Macaca fascicularis Translocase of outer mitochondrial membrane 40 (TOMM40) [A0A2K5TZM0]

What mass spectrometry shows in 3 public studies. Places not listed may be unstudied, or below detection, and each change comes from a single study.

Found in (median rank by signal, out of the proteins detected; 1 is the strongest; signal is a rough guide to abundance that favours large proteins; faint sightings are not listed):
- cerebral cortex | no. 1400 of 5300 (1 study)
- spinal cord | no. 1800 of 5200 (1 study)
- liver | no. 2000 of 4300 (1 study)

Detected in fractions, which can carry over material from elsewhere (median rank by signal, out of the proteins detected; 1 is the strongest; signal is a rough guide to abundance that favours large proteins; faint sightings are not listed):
- cerebral cortex, synaptosomes | no. 540 of 7900 (1 study)